PA0549 Uncharacterized protein, Pseudomonas aeruginosa

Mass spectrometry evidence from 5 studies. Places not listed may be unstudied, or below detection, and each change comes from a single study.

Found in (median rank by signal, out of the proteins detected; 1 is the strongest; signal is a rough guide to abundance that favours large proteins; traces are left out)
cultured cells (Pseudomonas aeruginosa with Pseudomonas phage WCHPA-P1); #1700 of 3400 (1 study)
cultured cells; #2300 of 3900 (3 studies, 1700 to 2800)

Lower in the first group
Pseudomonas aeruginosa cultured in LB medium to early stationary phase; oxaborole-resistant mutant 5 vs wild type: 1.5× (n=4)
Pseudomonas aeruginosa cultured in LB medium to early stationary phase; oxaborole-resistant mutant 7 vs wild type: 1.5× (n=4)
Pseudomonas aeruginosa cultured in LB medium to early stationary phase; oxaborole-resistant mutant 10 vs wild type: 2× (n=4)
Pseudomonas aeruginosa cultured in LB medium to early stationary phase; oxaborole-resistant mutant 11 vs wild type: 2.3× (n=4)
Pseudomonas aeruginosa PAO1 cells grown in LB; lon disruption mutant vs wild type, at 0 min after spectinomycin: 2.1× (n=3)